**Plasmodium falciparum Plasmodium RESA N-terminal domain-containing protein (PF3D7_0731300) [Q8IBE9]**

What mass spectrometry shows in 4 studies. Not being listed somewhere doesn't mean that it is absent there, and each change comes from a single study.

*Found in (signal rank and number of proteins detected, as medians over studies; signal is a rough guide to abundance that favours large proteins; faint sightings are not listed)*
asexual blood stage (Plasmodium falciparum with Homo sapiens) | no. 390 of 5900 (1 study)
cultured cells (Plasmodium falciparum with Homo sapiens) | no. 270 of 2500 (1 study)
gametocytes | no. 610 of 4300 (1 study)
cultured cells | no. 1100 of 3800 (2 studies, 410 to 1800)

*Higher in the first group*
Plasmodium falciparum IGP2 gametocytes in cultured human red blood cells | DPL deletion vs wild type, day 9 | 2.4x (n=4)